## Ras-related protein Rab-9A (RAB9A) in Homo sapiens (entries 1 to 231 of 693)

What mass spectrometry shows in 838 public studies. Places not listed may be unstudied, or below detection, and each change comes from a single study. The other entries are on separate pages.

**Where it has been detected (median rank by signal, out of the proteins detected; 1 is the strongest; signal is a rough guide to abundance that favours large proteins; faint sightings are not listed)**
* RCC4 cells [no. 770 of 6300 (1 study)]
* HEK293T cells (Homo sapiens with Severe acute respiratory syndrome coronavirus 2) [no. 810 of 5200 (1 study)]
* monocyte-derived mature dendritic cells [no. 710 of 3900 (1 study)]
* JHOC-5 cells [no. 1100 of 6900 (2 studies, 1000 to 1100)]
* differentiated neural progenitor cells [no. 1000 of 5900 (1 study)]
* hepatocyte-like cells [no. 760 of 3300 (1 study)]
* skin tumor [no. 1200 of 6500 (1 study)]
* mature monocyte-derived dendritic cells (Homo sapiens with human herpesvirus 2) [no. 940 of 3800 (1 study)]
* SD-1 cells [no. 1200 of 5700 (1 study)]
* MFM223 and MDA-MB-231 cells [no. 1300 of 6900 (1 study)]
* cultured breast cell line [no. 1300 of 6900 (1 study)]
* mature monocyte-derived dendritic cells [no. 980 of 3800 (1 study)]
* monocyte-derived mature dendritic cells (Homo sapiens with Human alphaherpesvirus 2) [no. 1000 of 3900 (1 study)]
* microglia [no. 1400 of 7200 (1 study)]
* Burkitt lymphoma tumor [no. 1200 of 4900 (1 study)]
* granulosa cells [no. 1100 of 4600 (3 studies, 1100 to 1800)]
* SU-DIPGXIII cells [no. 880 of 2600 (1 study)]
* skin organoid epidermis [no. 1400 of 7100 (1 study)]
* OV231 cells [no. 1500 of 7200 (1 study)]
* LGG275 astrocytoma cells [no. 1300 of 5300 (1 study)]
* Flp-In T-REx 293 cells [no. 1600 of 8300 (1 study)]
* iPSC-derived cardiomyocyte differentiation culture [no. 1200 of 4400 (1 study)]
* iPSC-derived microglia [no. 1200 of 4800 (4 studies, 790 to 1700)]
* monocyte-derived macrophages [no. 1300 of 5000 (8 studies, middle half 1200 to 1800)]
* KGN cells [no. 1200 of 4100 (3 studies, 740 to 1600)]
* amniotic fluid cells [no. 960 of 2700 (1 study)]
* monocyte-derived mature dendritic cells (Homo sapiens with Human alphaherpesvirus 1) [no. 1200 of 3900 (1 study)]
* PEO1 cells [no. 1500 of 6300 (1 study)]
* blastocyst [no. 1500 of 5800 (1 study)]
* bronchial epithelial cells (Homo sapiens with Severe acute respiratory syndrome-related coronavirus) [no. 1400 of 5400 (1 study)]
* cholangiocytes [no. 1700 of 7500 (1 study)]
* iPSC-derived astrocytes [no. 1600 of 6800 (4 studies, 690 to 2800)]
* proximal tubular epithelial cells [no. 1600 of 6400 (1 study)]
* LM3 cells [no. 1400 of 5300 (1 study)]
* brown adipocytes [no. 1100 of 3100 (1 study)]
* placenta barrier model [no. 1700 of 7000 (1 study)]
* H4 neuroglioma cells [no. 1200 of 3500 (1 study)]
* dermal fibroblasts [no. 1500 of 5700 (9 studies, middle half 1300 to 1600)]
* myocardium [no. 1600 of 6000 (1 study)]
* NCI-H1975 cells [no. 1800 of 7900 (1 study)]
* heart [no. 1400 of 4300 (2 studies, 1300 to 1400)]
* thoracic aorta [no. 1700 of 6800 (1 study)]
* bronchial epithelial cells (Homo sapiens with Severe acute respiratory syndrome coronavirus 2) [no. 1500 of 5400 (1 study)]
* adipocytes [no. 1300 of 3700 (2 studies)]
* bronchial epithelial cells [no. 1600 of 5500 (1 study)]
* SKOV3-IP1 cells [no. 1700 of 6300 (1 study)]
* leukemic stem/progenitor cells [no. 1900 of 7800 (1 study)]
* peripheral blood AML blasts [no. 1600 of 5500 (1 study)]
* iPSC-derived dopaminergic neurons [no. 2000 of 8800 (1 study)]
* HMy2.C1R cells [no. 1900 of 7700 (1 study)]
* H1944 cells [no. 1100 of 2700 (1 study)]
* cardiac fibroblasts [no. 1400 of 3900 (1 study)]
* HEK293A cells [no. 1400 of 4400 (1 study)]
* mature monocyte-derived dendritic cells (Homo sapiens with human herpesvirus 1) [no. 1300 of 3800 (1 study)]
* prostate cancer cells [no. 1700 of 5500 (2 studies, 740 to 2600)]
* valve interstitial cells [no. 2000 of 7600 (1 study)]
* adrenal gland [no. 1800 of 6300 (3 studies, 1300 to 2400)]
* temporal cortex [no. 1600 of 4800 (2 studies, 960 to 2200)]
* CD4+ CAR-T cells [no. 1700 of 5100 (1 study)]
* gingival fibroblasts (Homo sapiens with Human alphaherpesvirus 1) [no. 1700 of 5200 (1 study)]
* iPSC-derived macrophages [no. 1600 of 4500 (4 studies, 1200 to 1900)]
* type 1 skeletal muscle fibers [no. 1000 of 1900 (1 study)]
* BT-549 cells [no. 2000 of 7000 (3 studies, 1100 to 2700)]
* interventricular septum [no. 1800 of 5400 (1 study)]
* MIA PaCa-2 cells [no. 1800 of 5600 (10 studies, middle half 1400 to 2100)]
* rectal cancer [no. 1500 of 4000 (1 study)]
* HFF-1 cells [no. 1800 of 5400 (3 studies, 1300 to 3400)]
* pluripotent stem cells [no. 1900 of 5600 (1 study)]
* LS1034 cells [no. 2200 of 7900 (1 study)]
* limbal epithelial stem cells [no. 1600 of 4100 (1 study)]
* gingival crevicular fluid (Homo sapiens with microbial community) [no. 1300 of 2500 (1 study)]
* HEK293 cells [no. 2000 of 6000 (42 studies, middle half 1200 to 2200)]
* mobilized peripheral blood CD34+ cells [no. 2300 of 8300 (1 study)]
* Caco-2 cells [no. 2100 of 6800 (3 studies, 1600 to 3100)]
* hepatic progenitor cells [no. 1500 of 3400 (1 study)]
* breast [no. 2100 of 6600 (2 studies, 1300 to 2900)]
* IMR-90 cells [no. 2200 of 7500 (1 study)]
* macrophages [no. 1600 of 3900 (1 study)]
* cancer cell lines [no. 2100 of 6600 (1 study)]
* T47D cells [no. 2000 of 5600 (5 studies, 1900 to 3700)]
* SK-OV-3 cells [no. 1800 of 4400 (4 studies, 1100 to 2100)]
* THP-1 macrophages [no. 2000 of 5500 (4 studies, 1100 to 2900)]
* T-REx-293 cells [no. 2200 of 7100 (2 studies, 2100 to 2400)]
* BeWo b30 cells [no. 1700 of 4000 (1 study)]
* A431 cells [no. 2400 of 7900 (3 studies, 2300 to 2400)]
* organotypic epidermis [no. 2200 of 6700 (1 study)]
* A673 cells [no. 2200 of 6300 (1 study)]
* ES-2 cells [no. 1900 of 4800 (1 study)]
* QBI-293 cells [no. 2300 of 7000 (1 study)]
* vertebra bone marrow [no. 2000 of 5400 (1 study)]
* Calu-3 cells [no. 2400 of 7400 (2 studies, 2300 to 2500)]
* skeletal muscle [no. 1800 of 4200 (5 studies, 1400 to 3500)]
* induced neurons [no. 2400 of 7600 (3 studies, 2200 to 3000)]
* U-87 MG cells [no. 2500 of 7900 (2 studies, 2300 to 2600)]
* N/TERT-1 keratinocytes [no. 2300 of 6900 (1 study)]
* aortic smooth muscle cells [no. 2000 of 5300 (1 study)]
* IGROV1 cells [no. 2000 of 5200 (1 study)]
* occipital artery [no. 1800 of 4200 (1 study)]
* synovial membrane [no. 2300 of 7000 (1 study)]
* 22Rv1 cells [no. 2000 of 5000 (4 studies, 1100 to 2700)]
* RPMI-8226 cells [no. 2200 of 6200 (2 studies, 1800 to 2600)]
* peripheral blood leukemia cells [no. 2100 of 5600 (3 studies, 1900 to 3100)]
* Huh7 cells [no. 2400 of 7400 (9 studies, middle half 1800 to 3600)]
* HBEC3-KT cells [no. 1900 of 4600 (1 study)]
* SK-MEL-2 cells [no. 2300 of 6600 (1 study)]
* A549 cells (Homo sapiens with Influenza A virus) [no. 2600 of 8600 (3 studies, 2100 to 4800)]
* Calu-3 cells (Homo sapiens with Severe acute respiratory syndrome coronavirus 2) [no. 2500 of 7400 (3 studies, 2300 to 2700)]
* naive pluripotent stem cells [no. 1900 of 4300 (1 study)]
* ChiPS4 cells [no. 1800 of 3900 (1 study)]
* induced pluripotent stem cells [no. 2500 of 7700 (14 studies, middle half 2400 to 2900)]
* lymphoblastoid cells [no. 1700 of 3600 (2 studies, 1400 to 2100)]
* induced hepatocytes [no. 2200 of 5900 (1 study)]
* CD8+ CAR-T cells [no. 2300 of 6400 (1 study)]
* stem cell-derived cerebral organoids [no. 2200 of 5600 (1 study)]
* OMM2.5 cells [no. 1700 of 3400 (1 study)]
* pleura [no. 2200 of 5500 (1 study)]
* left ventricle myocardium [no. 1500 of 2700 (1 study)]
* SK-MEL-147 cells [no. 2600 of 8000 (1 study)]
* bile duct [no. 2000 of 4600 (1 study)]
* PC-3 cells [no. 2200 of 5800 (8 studies, middle half 2000 to 2700)]
* SF188 cells [no. 1500 of 2800 (1 study)]
* Tig120 fibroblasts [no. 1700 of 3500 (1 study)]
* cerebellum [no. 1800 of 3900 (1 study)]
* SW480 cells [no. 2600 of 7900 (5 studies, 1800 to 3900)]
* HGEK-16 gingival keratinocytes (Homo sapiens with Aggregatibacter actinomycetemcomitans) [no. 1700 of 3300 (1 study)]
* SUM159PT cells [no. 2200 of 5600 (5 studies, 1600 to 3500)]
* embryonic stem cells [no. 2500 of 7200 (5 studies, 1500 to 5200)]
* low-density neutrophils [no. 1700 of 3200 (1 study)]
* myospheres [no. 1500 of 2500 (1 study)]
* SW620 cells [no. 2500 of 6800 (3 studies, 1800 to 2900)]
* SCC-25 cells [no. 1700 of 3300 (1 study)]
* MDA-MB-231 cells [no. 2100 of 5100 (15 studies, middle half 1800 to 2400)]
* A549-ACE2 cells (Homo sapiens with Severe acute respiratory syndrome-related coronavirus) [no. 2300 of 5700 (1 study)]
* bone marrow plasma cells [no. 1900 of 3900 (1 study)]
* exocrine pancreas [no. 2300 of 5800 (2 studies, 2000 to 2600)]
* cardiac organoids [no. 2100 of 5000 (2 studies, 1600 to 2600)]
* jejunal enteroids [no. 2500 of 6700 (1 study)]
* primary hepatocytes [no. 2300 of 5400 (2 studies, 1900 to 2600)]
* Expi293F cells [no. 1800 of 3400 (1 study)]
* BT-474 cells [no. 2400 of 6100 (3 studies, 2000 to 2700)]
* MCF7-TR cells [no. 1700 of 3100 (1 study)]
* SK-MEL-239 cells [no. 2100 of 4700 (1 study)]
* brain organoids (Homo sapiens with Oropouche virus) [no. 2200 of 5200 (1 study)]
* HGEK-16 gingival keratinocytes (Homo sapiens with Aggregatibacter aphrophilus with Aggregatibacter actinomycetemcomitans) [no. 1800 of 3300 (1 study)]
* H460 cells [no. 2500 of 6500 (1 study)]
* PSN1 cells [no. 2900 of 8900 (1 study)]
* urothelial tumoroids [no. 1900 of 3800 (1 study)]
* VCaP cells [no. 2500 of 6300 (2 studies, 2000 to 2900)]
* cancer-associated fibroblasts [no. 2600 of 6700 (2 studies, 2500 to 2600)]
* differentiated neurons [no. 1800 of 3200 (1 study)]
* HGEK-16 gingival keratinocytes (Homo sapiens with Aggregatibacter aphrophilus) [no. 1800 of 3300 (1 study)]
* iPS cells [no. 2000 of 3800 (4 studies, 1700 to 2200)]
* RMG-1 cells [no. 1600 of 2500 (1 study)]
* substantia nigra [no. 2200 of 5000 (2 studies, 2000 to 2500)]
* pancreatic cancer cells [no. 2500 of 6300 (3 studies, 1200 to 4300)]
* SW480 and SW620 cells [no. 1900 of 3700 (1 study)]
* cervical squamous cell carcinoma cells [no. 2500 of 6300 (1 study)]
* CaOV3 cells [no. 2300 of 5000 (1 study)]
* keratinocytes [no. 2000 of 3900 (4 studies, 1500 to 2200)]
* AGS cells [no. 2300 of 5300 (3 studies, 2000 to 2600)]
* DLD-1 cells [no. 3000 of 8900 (3 studies, 2400 to 3800)]
* mesangial cells [no. 2700 of 6800 (1 study)]
* brainstem [no. 2000 of 4000 (1 study)]
* breast tumor [no. 2200 of 4700 (4 studies, 1700 to 3100)]
* platelets [no. 2000 of 3800 (2 studies, 1900 to 2000)]
* WM239A cells [no. 2700 of 7200 (1 study)]
* fibroblasts [no. 2800 of 7300 (3 studies, 2100 to 4500)]
* iPSC-derived midbrain dopaminergic neurons [no. 2700 of 6800 (2 studies, 1300 to 4000)]
* OVCAR-3 cells [no. 3000 of 8700 (2 studies, 2600 to 3500)]
* HEK293T cells [no. 2400 of 5600 (36 studies, middle half 2000 to 2800)]
* glioblastoma [no. 2600 of 6400 (3 studies, 1700 to 3600)]
* anterior lens capsule [no. 2400 of 5500 (1 study)]
* H4 cells [no. 2300 of 5100 (1 study)]
* cerebral organoids [no. 2600 of 6500 (6 studies, 1400 to 4100)]
* lung tumor [no. 2700 of 6600 (3 studies, 2600 to 3600)]
* iPSC-derived endothelial cells [no. 2700 of 6700 (1 study)]
* SaOS-2 cells [no. 2400 of 5400 (2 studies, 2200 to 2600)]
* SK-MEL-28 cells [no. 2700 of 7000 (2 studies, 2000 to 3400)]
* cortical organoids [no. 2300 of 4900 (3 studies, 1500 to 2600)]
* A549-hACE2 cells [no. 2700 of 6700 (1 study)]
* WI-38 cells [no. 1700 of 2500 (1 study)]
* glioma stem cells [no. 2800 of 7000 (3 studies, 1800 to 3900)]
* 1321N1 cells [no. 3400 of 11000 (1 study)]
* A549-hACE2 cells (Homo sapiens with Severe acute respiratory syndrome coronavirus 2) [no. 2700 of 6700 (1 study)]
* 1BR3-hTERT cells [no. 2800 of 7400 (1 study)]
* glioblastoma stem cells [no. 1800 of 2900 (2 studies, 1500 to 2000)]
* SNU-387 cells [no. 2600 of 6300 (2 studies, 1900 to 3400)]
* GP2d cells [no. 2600 of 6200 (1 study)]
* GAMG cells [no. 2800 of 7000 (2 studies, 2600 to 2900)]
* iPSC-derived cardiomyocytes [no. 2600 of 6200 (5 studies, 1400 to 2900)]
* RC-K8 cells [no. 2900 of 7800 (1 study)]
* neutrophils [no. 1900 of 3200 (3 studies, 1600 to 1900)]
* SET-2 cells [no. 2600 of 5900 (1 study)]
* H1299 cells [no. 2900 of 7500 (2 studies, 2700 to 3000)]
* jejunal enterocytes [no. 2600 of 6200 (1 study)]
* blood neutrophils [no. 2200 of 4200 (4 studies, 1500 to 3500)]
* iPSC-derived podocytes [no. 2000 of 3400 (1 study)]
* Huh7 xenograft tumor (Homo sapiens with Mus musculus) [no. 2200 of 4400 (1 study)]
* jejunal mucosa [no. 2700 of 6400 (1 study)]
* HCT-15 cells [no. 2600 of 5900 (2 studies, 2400 to 2800)]
* LM2 cells [no. 2900 of 7400 (1 study)]
* trophectoderm-like cells [no. 3100 of 8600 (1 study)]
* SCaBER cells [no. 2500 of 5400 (1 study)]
* RPE1 cells [no. 2400 of 5100 (2 studies, 2300 to 2600)]
* parietal cortex [no. 2100 of 3700 (1 study)]
* pelvis bone marrow [no. 2500 of 5500 (1 study)]
* NCI-H660 cells [no. 3300 of 9500 (1 study)]
* SW1990 cells [no. 2900 of 7000 (1 study)]
* olfactory neuroepithelial cells [no. 1800 of 2900 (1 study)]
* olfactory bulb [no. 2000 of 3300 (1 study)]
* coronary artery smooth muscle cells [no. 2100 of 3600 (2 studies, 1600 to 2500)]
* urothelial tumor cells [no. 2100 of 3700 (1 study)]
* ovarian carcinoma [no. 2300 of 4400 (1 study)]
* intermediate monocytes [no. 2200 of 4100 (1 study)]
* MCF10A cells [no. 2700 of 6300 (7 studies, 700 to 3700)]
* high-grade glioma [no. 2300 of 4600 (1 study)]
* foreskin fibroblasts [no. 2500 of 5100 (2 studies, 1800 to 3100)]
* neural stem cells [no. 3200 of 8400 (2 studies, 1500 to 4900)]
* A549 cells [no. 2900 of 6900 (21 studies, middle half 2400 to 3600)]
* T24 cells [no. 3100 of 7700 (2 studies, 2300 to 3800)]
* GSC456 glioblastoma stem cells [no. 2900 of 7000 (1 study)]
* HaCaT cells [no. 3000 of 7500 (4 studies, 1300 to 3800)]
* HCC1937 cells [no. 2200 of 4100 (1 study)]
* glioblastoma primary cells [no. 2000 of 3200 (1 study)]
* PL-21 cells [no. 2600 of 5700 (1 study)]
* melanoma [no. 3000 of 7300 (3 studies, 2300 to 4500)]
* peripheral blood mononuclear cells [no. 2700 of 6100 (4 studies, 1700 to 3200)]
* HaCaT cells (Homo sapiens with Human alphaherpesvirus 1) [no. 2800 of 6600 (1 study)]
* AMO-1 cells [no. 2500 of 5300 (1 study)]
* kidney tubular epithelial cells [no. 3400 of 9200 (1 study)]
* pancreatic duct-like organoids [no. 2500 of 5200 (2 studies, 2200 to 2800)]